== Dihydrolipoamide acetyltransferase component of pyruvate dehydrogenase complex (pdhx), Danio rerio ==

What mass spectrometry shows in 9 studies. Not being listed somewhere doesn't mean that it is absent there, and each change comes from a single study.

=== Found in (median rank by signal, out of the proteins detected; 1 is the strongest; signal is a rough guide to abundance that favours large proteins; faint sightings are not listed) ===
  ventricle — #300 of 5000 (1 study)
  atrium — #410 of 5300 (1 study)
  heart — #400 of 1200 (1 study)
  heart atrium — #460 of 830 (1 study)
  sperm — #1200 of 4700 (1 study)
  liver — #1300 of 5200 (1 study)
  eye — #1100 of 2700 (1 study)
  larval trunk — #2100 of 5700 (1 study)
  PAC2 cells — #2300 of 6400 (1 study)
  embryo — #2000 of 3800 (1 study)